## Proteome of Saccharomyces cerevisiae cells under various growth media and stresses (rows 1–306 of 3374)

Baker's yeast cells were grown in rich glucose medium, synthetic medium or ethanol, or were exposed for a short time to stresses such as heat shock, osmotic shock with sodium chloride, and nitrogen or amino acid starvation. Whole-cell lysates were analysed by rapid single-run data-independent acquisition mass spectrometry. This pooled view reflects the proteome averaged over all of these conditions.

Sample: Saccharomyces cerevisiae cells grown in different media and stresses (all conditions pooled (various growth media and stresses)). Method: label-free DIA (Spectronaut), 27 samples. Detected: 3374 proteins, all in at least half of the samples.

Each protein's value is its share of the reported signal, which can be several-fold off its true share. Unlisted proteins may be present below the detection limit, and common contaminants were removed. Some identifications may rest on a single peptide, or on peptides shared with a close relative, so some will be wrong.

symbol	share (%)	seen in
TDH1	3.7	27/27
TDH2	2.3	27/27
TEF1	1.9	27/27
PDC1	1.5	27/27
ADH1	1.5	27/27
CDC19	1.5	27/27
ENO2	1.2	27/27
TDH3	1.1	27/27
GPM1	1	27/27
RPS27A/RPS27B	0.99	27/27
TPI1	0.95	27/27
PGK1	0.89	27/27
RPS1B	0.85	27/27
SSA2	0.82	27/27
EFT1	0.75	27/27
RPL8B	0.74	27/27
HSP82	0.68	27/27
RPS4A/RPS4B	0.63	27/27
FBA1	0.62	27/27
RPL7A	0.62	27/27
RPS24A/RPS24B	0.62	27/27
RPL34B/RPL34A	0.61	27/27
RPS16A/RPS16B	0.61	27/27
RPL1A/RPL1B	0.6	27/27
RPL19A/RPL19B	0.57	27/27
RPS22A/RPS22B	0.57	27/27
RPS2	0.55	27/27
RPL26B	0.55	27/27
PMA1	0.54	27/27
RPL18A/RPL18B	0.54	27/27
RPL5	0.54	27/27
SSB1	0.53	27/27
RPS18A/RPS18B	0.52	27/27
RPS31	0.5	27/27
TSA1	0.49	27/27
RPS28B/RPS28A	0.49	27/27
RPS14B	0.48	27/27
RPS19A	0.47	27/27
RPL2A/RPL2B	0.47	27/27
RPL20A/RPL20B	0.46	27/27
RPP0	0.45	27/27
RPL36B	0.44	27/27
RPS7B	0.44	27/27
RPL12A/RPL12B	0.44	27/27
RPS23A/RPS23B	0.43	27/27
RPS6A/RPS6B	0.42	27/27
ACT1	0.42	27/27
RPL17A	0.42	27/27
RPL35A/RPL35B	0.41	27/27
RPS5	0.41	27/27
RPP2A	0.41	27/27
RPL16B	0.4	27/27
EFB1	0.4	27/27
CPR1	0.4	27/27
RPL4A	0.39	27/27
RPS17A/RPS17B	0.39	27/27
RPP2B	0.39	27/27
RPL3	0.38	27/27
RPS9B	0.38	27/27
RPL10	0.38	27/27
RPL33A	0.38	27/27
RPL13B/RPL13A	0.37	27/27
YEF3	0.37	27/27
RPS11A/RPS11B	0.36	27/27
RPS12	0.36	27/27
PGI1	0.35	27/27
RPS26A	0.35	27/27
ALD6	0.35	27/27
RPL15A	0.35	27/27
ATG19	0.34	27/27
RPS3	0.34	27/27
TY1B-ER1	0.32	27/27
RPS13	0.32	27/27
RPS21A	0.32	27/27
TIF1	0.32	27/27
HXK2	0.31	27/27
RPL27A/RPL27B	0.31	27/27
RPL38	0.3	27/27
ILV5	0.3	27/27
HYP2	0.3	27/27
RPL32	0.29	27/27
RPL14A	0.29	27/27
RPL4B	0.29	27/27
RPL11A/RPL11B	0.29	27/27
SSE1	0.27	27/27
RPL26A	0.27	27/27
SAH1	0.27	27/27
RPS10B/RPS10A	0.27	27/27
GPP1	0.27	27/27
RPS25B/RPS25A	0.27	27/27
SOD1	0.27	27/27
RPS20	0.26	27/27
RPL24B	0.24	27/27
RPS0A	0.24	27/27
HSC82	0.23	27/27
TEF4	0.23	27/27
TMA19	0.23	27/27
AHP1	0.23	27/27
RIM4	0.23	24/27
RPP1A	0.23	27/27
RPL28	0.23	27/27
RPL9A	0.22	27/27
RPL31B	0.22	27/27
SSC1	0.22	27/27
RPS8A/RPS8B	0.22	27/27
HTA1/HTA2	0.22	27/27
STM1	0.21	27/27
RPS29A	0.21	27/27
GSP1/GSP2	0.21	27/27
TSL1	0.21	27/27
HTZ1	0.2	27/27
HTB2	0.2	27/27
RPL23A/RPL23B	0.2	27/27
HAP2	0.2	26/27
VAM7	0.2	27/27
MRH1	0.2	27/27
SSA1	0.2	27/27
BMH1	0.2	27/27
RPL21B	0.2	27/27
CTF8	0.2	27/27
GUA1	0.2	27/27
RPS15	0.19	27/27
RPS7A	0.19	27/27
ASC1	0.19	27/27
URA5	0.19	27/27
RPL6A	0.18	27/27
FPR1	0.18	27/27
ENO1	0.18	27/27
TKL1	0.18	27/27
ADK1	0.18	27/27
HSP150	0.17	27/27
HHF1	0.17	27/27
GIM3	0.17	27/27
COF1	0.17	27/27
VTI1	0.16	27/27
RPS30A/RPS30B	0.16	27/27
POR1	0.16	27/27
HSP60	0.16	27/27
PAB1	0.16	27/27
PSA1	0.16	27/27
SHM2	0.15	27/27
IPP1	0.15	27/27
RRP5	0.15	27/27
MBF1	0.15	27/27
RPL30	0.14	27/27
SSZ1	0.14	27/27
ACO1	0.14	27/27
MET6	0.14	27/27
CPR3	0.14	27/27
MMF1	0.14	27/27
TRX2	0.14	27/27
RPL17B	0.14	27/27
SSB2	0.14	27/27
DPS1	0.14	27/27
PFK1	0.13	27/27
SPC110	0.13	27/27
VMA1	0.13	27/27
SAM1	0.13	27/27
EGD2	0.13	27/27
ZEO1	0.13	27/27
TAL1	0.13	27/27
RPS29B	0.13	27/27
RPL7B	0.13	27/27
GLT1	0.13	27/27
URA1	0.13	27/27
RPL25	0.13	27/27
PFK2	0.13	27/27
TSA2	0.12	27/27
RPL6B	0.12	27/27
PHO88	0.12	27/27
BGL2	0.12	27/27
GND1	0.11	27/27
OLA1	0.11	27/27
RPL37A	0.11	27/27
UBC9	0.11	27/27
RPL37B	0.11	27/27
FAS1	0.11	27/27
BLM10	0.11	27/27
RPS1A	0.11	27/27
RPL14B	0.11	27/27
RPL24A	0.1	27/27
EGD1	0.1	27/27
MGM1	0.1	27/27
YMR209C	0.1	27/27
YRA1	0.1	27/27
ECM33	0.1	27/27
ARF1	0.1	27/27
CDS1	0.097	27/27
RPL22A	0.096	27/27
CDC48	0.095	27/27
HSP12	0.095	27/27
HOM6	0.095	27/27
CYS3	0.095	27/27
GRS1	0.094	27/27
CDC60	0.092	27/27
ATP1	0.091	27/27
DPH1	0.091	27/27
NOP1	0.091	27/27
RTN1	0.09	27/27
OYE2	0.086	27/27
FAS2	0.086	27/27
GAS1	0.085	27/27
SSD1	0.083	27/27
NTF2	0.083	27/27
VAC14	0.083	27/27
SBP1	0.082	27/27
CYS4	0.08	27/27
YPL108W	0.08	20/27
SPE3	0.079	27/27
EGH1	0.078	26/27
PIL1	0.075	27/27
SAR1	0.075	27/27
ARC1	0.074	27/27
ERG20	0.074	27/27
ABP1	0.074	27/27
ADO1	0.074	27/27
VPS30	0.074	27/27
KRS1	0.074	27/27
HOS4	0.073	27/27
SES1	0.073	27/27
SPE4	0.072	27/27
SEC53	0.072	27/27
TMA7	0.072	27/27
EPL1	0.071	27/27
RPS0B	0.071	27/27
IDH1	0.07	27/27
RPP1B	0.07	27/27
VMA2	0.07	27/27
DED1	0.069	27/27
PDA1	0.069	27/27
ATP2	0.066	27/27
CAM1	0.066	27/27
TPM1	0.066	27/27
DED81	0.065	27/27
FRS1	0.065	27/27
ERG13	0.065	27/27
URA2	0.064	27/27
GUS1	0.064	27/27
ERG10	0.063	27/27
SCP160	0.063	27/27
YDL086W	0.063	27/27
SUB2	0.063	27/27
HHT1	0.063	27/27
YHR020W	0.063	27/27
ACB1	0.062	27/27
HOM2	0.062	27/27
ADH2	0.061	24/27
KAR2	0.061	27/27
GET3	0.06	27/27
TMA46	0.06	27/27
DUO1	0.06	24/27
RPL16A	0.059	27/27
RPS21B	0.059	27/27
RPL43A/RPL43B	0.059	27/27
YKR070W	0.058	27/27
PET9	0.058	27/27
FUR1	0.058	27/27
HSP10	0.058	27/27
TIF11	0.058	27/27
TYS1	0.057	27/27
RPL8A	0.057	27/27
ASN2	0.057	27/27
ACS2	0.057	27/27
ARO8	0.057	27/27
GCD11	0.056	27/27
THR4	0.056	27/27
LEU1	0.056	27/27
ADE3	0.056	27/27
APA1	0.056	27/27
NSR1	0.055	27/27
HMF1	0.055	27/27
ALA1	0.055	27/27
GDH1	0.055	27/27
ZUO1	0.055	27/27
THS1	0.055	27/27
BAT1	0.055	27/27
TRR1	0.055	27/27
HSP26	0.054	27/27
UBA1	0.054	27/27
ASN1	0.054	27/27
ARO4	0.054	27/27
HSP104	0.053	27/27
LSP1	0.053	27/27
RPS26B	0.052	27/27
NSP1	0.052	27/27
ACC1	0.052	27/27
PRS4	0.051	27/27
VMA4	0.051	27/27
KAP123	0.051	27/27
ADE6	0.051	27/27
RPL21A	0.051	27/27
GPD1	0.05	27/27
ERV14	0.05	27/27
APE3	0.05	27/27
SHM1	0.05	27/27
RPL42A/RPL42B	0.049	27/27
ADE13	0.049	27/27
RPL31A	0.049	27/27
NQM1	0.049	27/27
NPL3	0.048	27/27
TCP1	0.048	27/27
LYS20	0.048	27/27
CCT4	0.048	27/27
YPL225W	0.047	27/27
RHO1	0.047	27/27
STI1	0.047	27/27

Glycolysis dominates the top of the list: the glyceraldehyde-3-phosphate dehydrogenase isoforms, pyruvate decarboxylase, alcohol dehydrogenase, pyruvate kinase and enolase, together with elongation factors and a large number of cytosolic ribosomal proteins. TDH1 ranks above TDH3, although TDH3 is usually the more abundant isoform in growing cells. The three isoforms share many peptides, so their split may not be reliable.